**GDH1 Glutamate dehydrogenase 1, Arabidopsis thaliana [Q43314]**

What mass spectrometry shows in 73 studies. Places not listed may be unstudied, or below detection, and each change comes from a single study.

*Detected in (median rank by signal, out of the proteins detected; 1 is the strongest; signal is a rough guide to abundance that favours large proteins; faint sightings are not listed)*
cell suspension culture [#160 of 4800 (1 study)]
leaf epidermis (Arabidopsis thaliana with Fusarium graminearum) [#200 of 3600 (1 study)]
leaf epidermis [#220 of 3700 (1 study)]
seed [#190 of 1400 (3 studies, 180 to 300)]
seedling (Arabidopsis thaliana with Actinacidiphila cocklensis) [#300 of 2400 (1 study)]
seedling (Arabidopsis thaliana with Actinacidiphila bryophytorum) [#340 of 2400 (1 study)]
shoot [#500 of 4100 (6 studies, 120 to 1900)]
root [#550 of 4800 (7 studies, 320 to 2700)]
leaf trichomes [#260 of 940 (1 study)]
dry seed [#520 of 2800 (1 study)]
cultured cells [#650 of 3500 (3 studies, 550 to 830)]
leaf [#600 of 2500 (15 studies, middle half 120 to 950)]
rosette [#700 of 3100 (4 studies, 370 to 1100)]
seedling [#830 of 3800 (18 studies, middle half 380 to 1100)]
whole plant [#1000 of 4600 (5 studies, 520 to 3000)]
embryo [#760 of 1900 (1 study)]

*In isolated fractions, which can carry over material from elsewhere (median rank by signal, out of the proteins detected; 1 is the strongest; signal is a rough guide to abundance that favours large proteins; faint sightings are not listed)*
chloroplasts [#110 of 3700 (1 study)]
cell suspension culture, soluble fraction [#190 of 6000 (1 study)]
leaf, apoplastic fluid [#180 of 1300 (1 study)]
seed, monosomes [#430 of 6300 (1 study)]
rosette, apoplast [#160 of 820 (1 study)]
leaf, chloroplasts [#260 of 1400 (1 study)]
hypocotyl, cytosol [#300 of 1700 (1 study)]
leaf, thylakoid membranes [#290 of 1600 (2 studies, 95 to 490)]
seed, polysomes [#630 of 5300 (1 study)]
leaf apoplast, apoplastic fluid [#340 of 1400 (2 studies, 220 to 450)]
leaf apoplast, apoplastic fluid (Arabidopsis thaliana with Albugo laibachii) [#450 of 2000 (1 study)]
leaf apoplast, apoplastic fluid (Arabidopsis thaliana with Albugo candida) [#500 of 2000 (1 study)]

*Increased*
iron deficiency vs control [rosette leaves of hydroponically grown Arabidopsis thaliana Col-0 plants]: 1.5-fold (n=4)
hypk-1 mutant vs wild type [leaves of Arabidopsis thaliana plants]: 1.6-fold (n=3)
hypk-3 mutant vs wild type [leaves of Arabidopsis thaliana plants]: 1.8-fold (n=3)
amiNAA10 knockdown vs wild type [leaves of Arabidopsis thaliana]: 1.6-fold (n=3)
pNHP1 line vs wild type [leaves of 28-day-old Arabidopsis thaliana plants]: 1.9-fold (n=3)
pNHP2 line vs wild type [leaves of 28-day-old Arabidopsis thaliana plants]: 1.9-fold (n=3)
G. diazotrophicus PAL5 volatiles (21 days) vs no volatiles [roots of Arabidopsis thaliana seedlings]: 2.4-fold (n=3)
Cvi-0 vs Col-0, imbibed seeds, monosomal fraction [seeds of Arabidopsis thaliana accession Cvi-0 vs seeds of Arabidopsis thaliana accession Col-0]: 5.9-fold (n=3)
Cvi-0 vs Col-0, imbibed seeds, polysomal fraction [seeds of Arabidopsis thaliana accession Cvi-0 vs seeds of Arabidopsis thaliana accession Col-0]: 5-fold (n=3)
24 h white light vs 0 h (etiolated) [whole seedlings of Arabidopsis thaliana Col-0 grown 3 days in the dark]: 2.2-fold (n=3)
48 h white light vs 0 h (etiolated) [whole seedlings of Arabidopsis thaliana Col-0 grown 3 days in the dark]: 2.7-fold (n=3)
72 h white light vs 0 h (etiolated) [whole seedlings of Arabidopsis thaliana Col-0 grown 3 days in the dark]: 3.9-fold (n=3)
96 h white light vs 0 h (etiolated) [whole seedlings of Arabidopsis thaliana Col-0 grown 3 days in the dark]: 4.2-fold (n=3)
rof1 rof2 double mutant vs wild type, both at 22 °C [rof1 rof2 double mutant Arabidopsis thaliana seedlings vs wild-type Arabidopsis thaliana seedlings]: 2.2-fold (n=3)
var1-1 mutant vs wild type, under cold stress at 12 °C [whole Arabidopsis thaliana plants]: 3.5-fold (n=3)
carbon starvation vs control with carbon [Arabidopsis thaliana Col-0 plants]: 2.7-fold (n=4)
carbon starvation vs control with carbon, in atg5 knockout [Arabidopsis thaliana plants]: 1.9-fold (n=4)
carbon starvation vs control with carbon, in atg7 knockout [Arabidopsis thaliana plants]: 2.1-fold (n=4)

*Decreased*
phosphate vs phosphate-starved [Arabidopsis thaliana suspension cell cultures]: 1.6-fold (n=4)
jasmonic acid vs control medium [chromatin-enriched fraction of 5-day-old etiolated Arabidopsis thaliana al6 mutant seedling shoots]: quantified only in al6 control (n=3)
cold acclimation vs non-acclimated [apoplastic cell wall-associated proteins extracted with CaCl2 from rosettes of Arabidopsis thaliana accession Col-0]: 1.7-fold (n=4)
48 h vs 26 h after imbibition [seeds of Arabidopsis thaliana Col-0]: 1.9-fold (n=3)
72 h vs 48 h after imbibition [seeds of Arabidopsis thaliana Col-0]: 2.1-fold (n=3)
nitrogen starvation vs control with nitrogen, in atg5 knockout [Arabidopsis thaliana plants]: 1.6-fold (n=4)

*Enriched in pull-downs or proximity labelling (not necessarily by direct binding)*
IMTACT affinity-purified vs crude mitochondrial fraction, flower buds [mitochondria from flower buds of Arabidopsis thaliana expressing the IMTACT construct]: 2.3-fold (n=4)
mRACE pull-down of MTF-labelled mitochondria vs wild-type negative control, seedlings [mRACE affinity purifications from seedlings of Arabidopsis thaliana]: 7.9-fold (n=4)